rimP Ribosome maturation factor RimP in Bacillus subtilis

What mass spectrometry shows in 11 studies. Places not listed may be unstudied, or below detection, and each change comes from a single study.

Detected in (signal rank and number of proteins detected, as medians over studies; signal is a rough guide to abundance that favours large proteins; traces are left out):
• spores and germinating cells [rank 110 of 1500 (1 study)]
• spores [rank 330 of 1500 (2 studies, 320 to 340)]
• pellicle biofilm [rank 630 of 2500 (1 study)]
• cultured cells [rank 570 of 1700 (6 studies, 230 to 970)]

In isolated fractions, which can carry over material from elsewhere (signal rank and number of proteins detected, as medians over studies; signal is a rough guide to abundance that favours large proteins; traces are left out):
• cultured cells, cytosol [rank 270 of 1100 (1 study)]

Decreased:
• 3% ethanol (60 min) vs untreated [Bacillus subtilis PY79 wild-type cells]: 1.6-fold (n=3)
• 3% ethanol (60 min) vs untreated, in rsbRA/rsbS stop-codon strain [Bacillus subtilis PY79 cells with stop codons in rsbRA and rsbS and deletion of other stressosome components]: 1.6-fold (n=3)
• 20 h vs 8 h of biofilm growth [pellicle biofilm of Bacillus subtilis NCIB 3610]: 1.7-fold (n=3)
• 32 h vs 8 h of biofilm growth [pellicle biofilm of Bacillus subtilis NCIB 3610]: 1.7-fold (n=3)